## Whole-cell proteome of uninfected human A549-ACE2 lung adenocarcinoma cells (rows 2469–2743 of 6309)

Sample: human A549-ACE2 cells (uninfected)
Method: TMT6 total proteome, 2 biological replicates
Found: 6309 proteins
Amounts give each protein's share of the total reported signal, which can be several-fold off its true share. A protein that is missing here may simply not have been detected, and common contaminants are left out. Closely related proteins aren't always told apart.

| gene | share (ppm) |
| --- | --- |
| PRXL2A | 100 |
| PPM1B | 100 |
| MAP3K20 | 100 |
| ZNF609 | 100 |
| METTL13 | 100 |
| PQBP1 | 100 |
| PDCD4 | 100 |
| CYCS | 100 |
| GPD1L | 100 |
| PIN1 | 100 |
| PARG | 100 |
| CAMK2D | 100 |
| ATP6V1D | 100 |
| C7orf50 | 100 |
| LYRM4 | 100 |
| EMC8 | 100 |
| BCS1L | 100 |
| TMA7 | 100 |
| RPLP2 | 100 |
| ARPC1B | 100 |
| MPDZ | 100 |
| IRF2BP1 | 100 |
| IMUP | 100 |
| PTBP1 | 100 |
| MRPL49 | 100 |
| ZPR1 | 100 |
| RMDN1 | 100 |
| SPRYD4 | 99 |
| GTF3C3 | 99 |
| ABCB6 | 99 |
| PDLIM1 | 99 |
| SMARCB1 | 99 |
| AKAP8 | 99 |
| TRIP13 | 99 |
| ATXN10 | 99 |
| NMRAL1 | 99 |
| SKIC8 | 99 |
| IMPA2 | 99 |
| AKAP1 | 99 |
| DAZAP1 | 99 |
| ECHDC1 | 99 |
| GLS | 99 |
| NOL7 | 99 |
| PEX14 | 99 |
| SNTB2 | 99 |
| HAUS4 | 99 |
| SRP9 | 99 |
| EDC3 | 99 |
| PPP1R8 | 99 |
| PPCS | 99 |
| ERH | 98 |
| SMG9 | 98 |
| RABGGTA | 98 |
| DCAF1 | 98 |
| MRPL58 | 98 |
| CPT2 | 98 |
| GTF3C2 | 98 |
| ALKBH5 | 98 |
| MOB1B | 98 |
| MRPS10 | 98 |
| CMBL | 98 |
| XRCC1 | 98 |
| SLC29A1 | 98 |
| ABLIM1 | 98 |
| RHOA | 98 |
| VPS13A | 98 |
| SURF6 | 98 |
| NAPG | 98 |
| VKORC1 | 98 |
| KIF20B | 97 |
| AP2S1 | 97 |
| MRPL28 | 97 |
| DHODH | 97 |
| SEC24D | 97 |
| TIMMDC1 | 97 |
| TACC3 | 97 |
| NUP54 | 97 |
| CCNK | 97 |
| ARSL | 97 |
| ABTB3 | 97 |
| NELFB | 97 |
| FAT1 | 97 |
| FMR1 | 97 |
| APP | 97 |
| SULT2B1 | 97 |
| PRKACB | 97 |
| LMAN2 | 96 |
| OCLN | 96 |
| NCK1 | 96 |
| ATP7A | 96 |
| WDR5 | 96 |
| ALDH6A1 | 96 |
| NVL | 96 |
| DDX19A | 96 |
| GATB | 96 |
| RRP9 | 96 |
| TMX2 | 96 |
| STXBP1 | 96 |
| ELOC | 96 |
| RPS15 | 96 |
| OSBPL9 | 96 |
| PAFAH1B3 | 96 |
| SETD7 | 96 |
| ANAPC5 | 96 |
| NMI | 96 |
| PRKAR1A | 96 |
| FAM114A1 | 96 |
| NOL8 | 95 |
| NIPBL | 95 |
| ABCB10 | 95 |
| WDR74 | 95 |
| PNPO | 95 |
| CCS | 95 |
| CAB39 | 95 |
| METTL14 | 95 |
| TXNL1 | 95 |
| JPT2 | 95 |
| PRPF39 | 95 |
| PRIM2 | 95 |
| TMED4 | 95 |
| AASDHPPT | 95 |
| ASCC1 | 95 |
| DCP1A | 95 |
| MAP7D3 | 94 |
| PDZK1 | 94 |
| CSNK1A1 | 94 |
| QDPR | 94 |
| CPSF3 | 94 |
| RBM8A | 94 |
| DNAJC11 | 94 |
| S100A13 | 94 |
| SNX17 | 94 |
| ATG3 | 94 |
| GALK1 | 93 |
| CYP51A1 | 93 |
| NFKB1 | 93 |
| STEEP1 | 93 |
| TRAF2 | 93 |
| GALE | 93 |
| PRKAG1 | 93 |
| NCSTN | 93 |
| POLR1G | 93 |
| SCEL | 93 |
| NSA2 | 93 |
| DSN1 | 93 |
| VANGL1 | 93 |
| UNC13D | 93 |
| PSMB1 | 92 |
| ITPRIP | 92 |
| SHOC2 | 92 |
| HERC2 | 92 |
| NAGK | 92 |
| NFS1 | 92 |
| BPNT1 | 92 |
| STAT5B | 92 |
| SLC25A1 | 92 |
| SMARCD1 | 92 |
| ELP2 | 92 |
| RB1 | 92 |
| IPO4 | 92 |
| MRM3 | 92 |
| A0A1W2PRB8 | 92 |
| PLD1 | 92 |
| CD46 | 92 |
| FASTKD2 | 92 |
| BAIAP2 | 92 |
| AGRN | 92 |
| C2CD5 | 91 |
| ARFGEF1 | 91 |
| TMA16 | 91 |
| TCEAL4 | 91 |
| A0A096LPI6 | 91 |
| CELF1 | 91 |
| DDHD1 | 91 |
| CAVIN2 | 91 |
| KIF13A | 91 |
| KYAT3 | 91 |
| CACNA2D1 | 91 |
| RDH14 | 91 |
| MAN2A1 | 91 |
| SLC27A4 | 91 |
| TMED3 | 91 |
| TRAPPC8 | 91 |
| URI1 | 91 |
| PKN1 | 91 |
| EXOC3 | 91 |
| CDK9 | 91 |
| RPL38 | 91 |
| COQ9 | 91 |
| ATE1 | 91 |
| PHAX | 90 |
| DNAJB14 | 90 |
| THNSL1 | 90 |
| NSD3 | 90 |
| COA7 | 90 |
| CNOT9 | 90 |
| ENO3 | 90 |
| BNIP1 | 90 |
| RIC8A | 90 |
| CD9 | 90 |
| CHD2 | 90 |
| SYNM | 90 |
| ZC3HC1 | 90 |
| PLPBP | 90 |
| CNPY3 | 90 |
| TPD52L1 | 90 |
| MRPL18 | 89 |
| JAK1 | 89 |
| BAG5 | 89 |
| PLEKHA7 | 89 |
| MICAL3 | 89 |
| INTS3 | 89 |
| RFC3 | 89 |
| RB1CC1 | 89 |
| DIMT1 | 89 |
| CHD1 | 89 |
| HSPA13 | 89 |
| PON3 | 89 |
| MTA1 | 89 |
| A0A0B4J2E5 | 89 |
| PRMT3 | 89 |
| TMEM106B | 89 |
| WBP2 | 88 |
| CAPZA2 | 88 |
| TRIP4 | 88 |
| NCOR1 | 88 |
| DCPS | 88 |
| ACY1 | 88 |
| ANKRD17 | 88 |
| ITPRID2 | 88 |
| NOL9 | 88 |
| DDX55 | 88 |
| BABAM2 | 88 |
| RUSF1 | 88 |
| AP4E1 | 88 |
| GPX8 | 88 |
| MAPKAPK2 | 88 |
| VPS16 | 88 |
| PSAP | 88 |
| TMCO1 | 88 |
| UBR2 | 88 |
| DCTN4 | 88 |
| STAT6 | 88 |
| CCDC43 | 88 |
| NSMCE4A | 88 |
| TRIP6 | 88 |
| NSUN5 | 88 |
| GNAI2 | 88 |
| SCAF1 | 88 |
| COMMD3-BMI1 | 88 |
| CD151 | 88 |
| UBXN1 | 88 |
| SNRPF | 87 |
| SLC25A12 | 87 |
| CNOT10 | 87 |
| MLKL | 87 |
| DPY19L1 | 87 |
| OGFOD1 | 87 |
| ATP2C1 | 87 |
| LYPLA1 | 87 |
| ZC3H7A | 87 |
| DCAF13 | 87 |
| MRPL10 | 87 |
| C17orf75 | 87 |
| SCAF8 | 87 |
| PACS1 | 87 |
| ATP6V0A1 | 87 |
| CWC15 | 87 |
| BRD8 | 87 |
| CDH17 | 87 |
| NACA | 87 |
| CYB5R3 | 87 |
| EVI5 | 86 |
| MTX1 | 86 |
| TOPBP1 | 86 |